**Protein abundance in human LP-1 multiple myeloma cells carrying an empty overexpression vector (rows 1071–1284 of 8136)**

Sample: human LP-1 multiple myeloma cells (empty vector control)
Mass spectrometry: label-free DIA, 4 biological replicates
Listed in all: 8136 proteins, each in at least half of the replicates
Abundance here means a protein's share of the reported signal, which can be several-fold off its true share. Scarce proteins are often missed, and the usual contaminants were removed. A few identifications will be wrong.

Rank	Gene	Protein name	Share (%)	Seen in
1071	RFC5	Replication factor C subunit 5	0.014	4/4
1072	YTHDC2	3'-5' RNA helicase YTHDC2	0.014	4/4
1073	DYNLRB1	Dynein light chain roadblock-type 1	0.014	4/4
1074	ZRANB2	Zinc finger Ran-binding domain-containing protein 2	0.014	4/4
1075	FERMT3	Fermitin family homolog 3	0.014	4/4
1076	TACC1	Transforming acidic coiled-coil-containing protein 1	0.014	4/4
1077	UBA3	NEDD8-activating enzyme E1 catalytic subunit	0.014	4/4
1078	AP1B1	AP-1 complex subunit beta-1	0.014	4/4
1079	ATOX1	Copper transport protein ATOX1	0.014	4/4
1080	HSD17B4	Peroxisomal multifunctional enzyme type 2	0.014	4/4
1081	PDCD6IP	Programmed cell death 6-interacting protein	0.014	4/4
1082	RBM12	RNA-binding protein 12	0.014	4/4
1083	MDC1	Mediator of DNA damage checkpoint protein 1	0.014	4/4
1084	ACOT8	Acyl-coenzyme A thioesterase 8	0.014	4/4
1085	SPCS1	Signal peptidase complex subunit 1	0.014	4/4
1086	TFAM	Transcription factor A, mitochondrial	0.014	4/4
1087	GGH	Gamma-glutamyl hydrolase	0.014	4/4
1088	EIF1AX	Eukaryotic translation initiation factor 1A, X-chromosomal	0.014	4/4
1089	CORO1C	Coronin-1C	0.014	4/4
1090	TPD52L2	Tumor protein D54	0.014	4/4
1091	MSTO1	Protein misato homolog 1	0.014	4/4
1092	ARCN1	Coatomer subunit delta	0.014	4/4
1093	NAPG	Gamma-soluble NSF attachment protein	0.014	4/4
1094	LAMP1	Lysosome-associated membrane glycoprotein 1	0.014	4/4
1095	HDHD5	Haloacid dehalogenase-like hydrolase domain-containing 5	0.014	4/4
1096	TTLL12	Tubulin--tyrosine ligase-like protein 12	0.014	4/4
1097	PRKAR1A	cAMP-dependent protein kinase type I-alpha regulatory subunit	0.014	4/4
1098	NNT	NAD(P) transhydrogenase, mitochondrial	0.014	4/4
1099	PYCR2	Pyrroline-5-carboxylate reductase 2	0.014	4/4
1100	CDV3	Protein CDV3 homolog	0.014	4/4
1101	UQCRC2	Cytochrome b-c1 complex subunit 2, mitochondrial	0.013	4/4
1102	DNM1L	Dynamin-1-like protein	0.013	4/4
1103	ARHGEF2	Rho guanine nucleotide exchange factor 2	0.013	4/4
1104	CTSH	Pro-cathepsin H	0.013	4/4
1105	UBQLN1	Ubiquilin-1	0.013	4/4
1106	PDXK	Pyridoxal kinase	0.013	4/4
1107	COPG1	Coatomer subunit gamma-1	0.013	4/4
1108	NAPA	Alpha-soluble NSF attachment protein	0.013	4/4
1109	RB1	Retinoblastoma-associated protein	0.013	4/4
1110	SEC24C	Protein transport protein Sec24C	0.013	4/4
1111	COX6B1	Cytochrome c oxidase subunit 6B1	0.013	4/4
1112	BCAT2	Branched-chain-amino-acid aminotransferase, mitochondrial	0.013	4/4
1113	INPP5D	Phosphatidylinositol 3,4,5-trisphosphate 5-phosphatase 1	0.013	4/4
1114	USO1	General vesicular transport factor p115	0.013	4/4
1115	PPIE	Peptidyl-prolyl cis-trans isomerase E	0.013	4/4
1116	SFN	14-3-3 protein sigma	0.013	4/4
1117	MAP2K1	Dual specificity mitogen-activated protein kinase kinase 1	0.013	4/4
1118	CLINT1	Clathrin interactor 1	0.013	4/4
1119	SMARCE1	SWI/SNF-related matrix-associated actin-dependent regulator of chromatin subfamily E member 1	0.013	4/4
1120	SEC23B	Protein transport protein Sec23B	0.013	4/4
1121	GTF3C1	General transcription factor 3C polypeptide 1	0.013	4/4
1122	EIF3D	Eukaryotic translation initiation factor 3 subunit D	0.013	4/4
1123	ATP2A2	Sarcoplasmic/endoplasmic reticulum calcium ATPase 2	0.013	4/4
1124	NDUFV1	NADH dehydrogenase [ubiquinone] flavoprotein 1, mitochondrial	0.013	4/4
1125	CBFB	Core-binding factor subunit beta	0.013	4/4
1126	LSM8	U6 snRNA-associated Sm-like protein LSm8	0.013	4/4
1127	IRF3	Interferon regulatory factor 3	0.013	4/4
1128	DKC1	H/ACA ribonucleoprotein complex subunit DKC1	0.013	4/4
1129	TPR	Nucleoprotein TPR	0.013	4/4
1130	EIF3L	Eukaryotic translation initiation factor 3 subunit L	0.013	4/4
1131	NOMO1	BOS complex subunit NOMO1	0.013	4/4
1132	CKAP5	Cytoskeleton-associated protein 5	0.013	4/4
1133	XPO1	Exportin-1	0.013	4/4
1134	SRSF5	Serine/arginine-rich splicing factor 5	0.013	4/4
1135	TK1	Thymidine kinase, cytosolic	0.013	4/4
1136	MPHOSPH10	U3 small nucleolar ribonucleoprotein protein MPP10	0.013	4/4
1137	PPP2CA	Serine/threonine-protein phosphatase 2A catalytic subunit alpha isoform	0.013	4/4
1138	UGGT1	UDP-glucose:glycoprotein glucosyltransferase 1	0.013	4/4
1139	DNAJA1	DnaJ homolog subfamily A member 1	0.013	4/4
1140	SRP72	Signal recognition particle subunit SRP72	0.013	4/4
1141	CREB1	Cyclic AMP-responsive element-binding protein 1	0.013	4/4
1142	BLVRA	Biliverdin reductase A	0.013	4/4
1143	ZAP70	Tyrosine-protein kinase ZAP-70	0.013	4/4
1144	LONP1	Lon protease homolog, mitochondrial	0.013	4/4
1145	PRRC2C	Protein PRRC2C	0.013	4/4
1146	CAPN1	Calpain-1 catalytic subunit	0.013	4/4
1147	SNRPB2	U2 small nuclear ribonucleoprotein B''	0.013	4/4
1148	ADRM1	Proteasomal ubiquitin receptor ADRM1	0.013	4/4
1149	LRRC47	Leucine-rich repeat-containing protein 47	0.013	4/4
1150	NELFE	Negative elongation factor E	0.013	4/4
1151	ERF	ETS domain-containing transcription factor ERF	0.013	4/4
1152	PLOD3	Multifunctional procollagen lysine hydroxylase and glycosyltransferase LH3	0.013	4/4
1153	NOP14	Nucleolar protein 14	0.013	4/4
1154	FUBP3	Far upstream element-binding protein 3	0.013	4/4
1155	HARS1	Histidine--tRNA ligase, cytoplasmic	0.013	4/4
1156	ARL6IP5	PRA1 family protein 3	0.013	4/4
1157	ABCF2	ATP-binding cassette sub-family F member 2	0.013	4/4
1158	LYN	Tyrosine-protein kinase Lyn	0.013	4/4
1159	QDPR	Dihydropteridine reductase	0.013	4/4
1160	EMC3	ER membrane protein complex subunit 3	0.013	4/4
1161	NUP153	Nuclear pore complex protein Nup153	0.013	4/4
1162	XRCC1	DNA repair protein XRCC1	0.013	4/4
1163	CDK11B	Cyclin-dependent kinase 11B	0.013	4/4
1164	CMC2	COX assembly mitochondrial protein 2 homolog	0.013	4/4
1165	BMS1	Ribosome biogenesis protein BMS1 homolog	0.013	4/4
1166	SRP68	Signal recognition particle subunit SRP68	0.013	4/4
1167	DDX42	ATP-dependent RNA helicase DDX42	0.013	4/4
1168	PGRMC1	Membrane-associated progesterone receptor component 1	0.013	4/4
1169	SLC25A11	Mitochondrial 2-oxoglutarate/malate carrier protein	0.013	4/4
1170	NOP2	28S rRNA (cytosine(4447)-C(5))-methyltransferase	0.013	4/4
1171	RIOX2	Ribosomal oxygenase 2	0.013	4/4
1172	FAM98B	Protein FAM98B	0.013	4/4
1173	CNN2	Calponin-2	0.013	4/4
1174	LACTB2	Endoribonuclease LACTB2	0.013	4/4
1175	CASP3	Caspase-3	0.013	4/4
1176	PPP1R12A	Protein phosphatase 1 regulatory subunit 12A	0.013	4/4
1177	SOSTDC1	Sclerostin domain-containing protein 1	0.013	4/4
1178	SCO1	Protein SCO1 homolog, mitochondrial	0.013	4/4
1179	NUCKS1	Nuclear ubiquitous casein and cyclin-dependent kinase substrate 1	0.013	4/4
1180	FAM169A	Soluble lamin-associated protein of 75 kDa	0.013	4/4
1181	TPP1	Tripeptidyl-peptidase 1	0.012	4/4
1182	PRPF40A	Pre-mRNA-processing factor 40 homolog A	0.012	4/4
1183	WDR43	WD repeat-containing protein 43	0.012	4/4
1184	RAE1	mRNA export factor RAE1	0.012	4/4
1185	SUPT4H1	Transcription elongation factor SPT4	0.012	4/4
1186	SMARCA4	SWI/SNF-related matrix-associated actin-dependent regulator of chromatin subfamily A member 4	0.012	4/4
1187	RRS1	Ribosome biogenesis regulatory protein homolog	0.012	4/4
1188	SGTA	Small glutamine-rich tetratricopeptide repeat-containing protein alpha	0.012	4/4
1189	DNAJB1	DnaJ homolog subfamily B member 1	0.012	4/4
1190	SF3B4	Splicing factor 3B subunit 4	0.012	4/4
1191	ZFAND5	AN1-type zinc finger protein 5	0.012	4/4
1192	HAT1	Histone acetyltransferase type B catalytic subunit	0.012	4/4
1193	TOE1	Target of EGR1 protein 1	0.012	4/4
1194	MSI2	RNA-binding protein Musashi homolog 2	0.012	4/4
1195	BAG2	BAG family molecular chaperone regulator 2	0.012	4/4
1196	THOC3	THO complex subunit 3	0.012	4/4
1197	PTPN7	Tyrosine-protein phosphatase non-receptor type 7	0.012	4/4
1198	BOP1	Ribosome biogenesis protein BOP1	0.012	4/4
1199	MCMBP	Mini-chromosome maintenance complex-binding protein	0.012	4/4
1200	PAPSS1	Bifunctional 3'-phosphoadenosine 5'-phosphosulfate synthase 1	0.012	4/4
1201	UBE2E1	Ubiquitin-conjugating enzyme E2 E1	0.012	4/4
1202	TBC1D9B	TBC1 domain family member 9B	0.012	4/4
1203	UBXN1	UBX domain-containing protein 1	0.012	4/4
1204	NUDCD1	NudC domain-containing protein 1	0.012	4/4
1205	RIDA	2-iminobutanoate/2-iminopropanoate deaminase	0.012	4/4
1206	PFDN1	Prefoldin subunit 1	0.012	4/4
1207	TERF2	Telomeric repeat-binding factor 2	0.012	4/4
1208	MPI	Mannose-6-phosphate isomerase	0.012	4/4
1209	CISD1	CDGSH iron-sulfur domain-containing protein 1	0.012	4/4
1210	BPNT1	3'(2'),5'-bisphosphate nucleotidase 1	0.012	4/4
1211	VPS26A	Vacuolar protein sorting-associated protein 26A	0.012	4/4
1212	HSPA7	Putative heat shock 70 kDa protein 7	0.012	3/4
1213	OPA1	Dynamin-like GTPase OPA1, mitochondrial	0.012	4/4
1214	JPT2	Jupiter microtubule associated homolog 2	0.012	4/4
1215	SMU1	WD40 repeat-containing protein SMU1	0.012	4/4
1216	RNMT	mRNA cap guanine-N(7) methyltransferase	0.012	4/4
1217	TNS3	Tensin-3	0.012	4/4
1218	KPNA6	Importin subunit alpha-7	0.012	4/4
1219	CSTF2T	Cleavage stimulation factor subunit 2 tau variant	0.012	4/4
1220	PGLS	6-phosphogluconolactonase	0.012	4/4
1221	HAGH	Hydroxyacylglutathione hydrolase, mitochondrial	0.012	4/4
1222	EVL	Ena/VASP-like protein	0.012	4/4
1223	CIAPIN1	Anamorsin	0.012	4/4
1224	LSM14A	Protein LSM14 homolog A	0.012	4/4
1225	RAD23A	UV excision repair protein RAD23 homolog A	0.012	4/4
1226	DNAJC8	DnaJ homolog subfamily C member 8	0.012	4/4
1227	PNPT1	Polyribonucleotide nucleotidyltransferase 1, mitochondrial	0.012	4/4
1228	PRKAR2A	cAMP-dependent protein kinase type II-alpha regulatory subunit	0.012	4/4
1229	TPP2	Tripeptidyl-peptidase 2	0.012	4/4
1230	CARHSP1	Calcium-regulated heat-stable protein 1	0.012	4/4
1231	SMARCC2	SWI/SNF complex subunit SMARCC2	0.012	4/4
1232	UBQLN2	Ubiquilin-2	0.012	4/4
1233	PRPF4	U4/U6 small nuclear ribonucleoprotein Prp4	0.012	4/4
1234	DYNC1LI1	Cytoplasmic dynein 1 light intermediate chain 1	0.012	4/4
1235	ABCE1	ATP-binding cassette sub-family E member 1	0.012	4/4
1236	NDUFA2	NADH dehydrogenase [ubiquinone] 1 alpha subcomplex subunit 2	0.012	4/4
1237	XPNPEP1	Xaa-Pro aminopeptidase 1	0.012	4/4
1238	GPX1	Glutathione peroxidase 1	0.012	4/4
1239	TECR	Very-long-chain enoyl-CoA reductase	0.012	4/4
1240	TAP1	Antigen peptide transporter 1	0.012	4/4
1241	IPO9	Importin-9	0.012	4/4
1242	SAMSN1	SAM domain-containing protein SAMSN-1	0.012	4/4
1243	TTC1	Tetratricopeptide repeat protein 1	0.012	4/4
1244	UQCRQ	Cytochrome b-c1 complex subunit 8	0.012	4/4
1245	NDUFS1	NADH-ubiquinone oxidoreductase 75 kDa subunit, mitochondrial	0.012	4/4
1246	PMM2	Phosphomannomutase 2	0.012	4/4
1247	ECHS1	Enoyl-CoA hydratase, mitochondrial	0.012	4/4
1248	SRPRB	Signal recognition particle receptor subunit beta	0.012	4/4
1249	COX6C	Cytochrome c oxidase subunit 6C	0.012	4/4
1250	PMPCB	Mitochondrial-processing peptidase subunit beta	0.012	4/4
1251	ADI1	Acireductone dioxygenase	0.012	4/4
1252	NDUFA12	NADH dehydrogenase [ubiquinone] 1 alpha subcomplex subunit 12	0.012	4/4
1253	RAB5C	Ras-related protein Rab-5C	0.012	4/4
1254	HSP90AB4P	Putative heat shock protein HSP 90-beta 4	0.012	4/4
1255	USP28	Ubiquitin carboxyl-terminal hydrolase 28	0.012	4/4
1256	EIF2A	Eukaryotic translation initiation factor 2A	0.012	4/4
1257	TAP2	Antigen peptide transporter 2	0.012	4/4
1258	SMC3	Structural maintenance of chromosomes protein 3	0.012	4/4
1259	TOMM34	Mitochondrial import receptor subunit TOM34	0.012	4/4
1260	DARS2	Aspartate--tRNA ligase, mitochondrial	0.011	4/4
1261	BZW1	eIF5-mimic protein 2	0.011	4/4
1262	EEF1A2	Elongation factor 1-alpha 2	0.011	4/4
1263	NAA50	N-alpha-acetyltransferase 50	0.011	4/4
1264	GNAS	Guanine nucleotide-binding protein G(s) subunit alpha isoforms short	0.011	4/4
1265	FXR1	RNA-binding protein FXR1	0.011	4/4
1266	SMARCA5	SWI/SNF-related matrix-associated actin-dependent regulator of chromatin subfamily A member 5	0.011	4/4
1267	CARS1	Cysteine--tRNA ligase, cytoplasmic	0.011	4/4
1268	VPS35	Vacuolar protein sorting-associated protein 35	0.011	4/4
1269	BRIX1	Ribosome biogenesis protein BRX1 homolog	0.011	4/4
1270	GOT1	Aspartate aminotransferase, cytoplasmic	0.011	4/4
1271	RTN4	Reticulon-4	0.011	4/4
1272	RBX1	E3 ubiquitin-protein ligase RBX1	0.011	4/4
1273	PLOD2	Procollagen-lysine,2-oxoglutarate 5-dioxygenase 2	0.011	4/4
1274	UBE2Z	Ubiquitin-conjugating enzyme E2 Z	0.011	4/4
1275	TOMM22	Mitochondrial import receptor subunit TOM22 homolog	0.011	4/4
1276	MYCBP	c-Myc-binding protein	0.011	4/4
1277	NUP54	Nucleoporin p54	0.011	4/4
1278	HK2	Hexokinase-2	0.011	4/4
1279	MAP2K2	Dual specificity mitogen-activated protein kinase kinase 2	0.011	4/4
1280	SF3A2	Splicing factor 3A subunit 2	0.011	4/4
1281	TIMM44	Mitochondrial import inner membrane translocase subunit TIM44	0.011	4/4
1282	METAP1	Methionine aminopeptidase 1	0.011	4/4
1283	TSR1	Pre-rRNA-processing protein TSR1 homolog	0.011	4/4
1284	DERL1	Derlin-1	0.011	4/4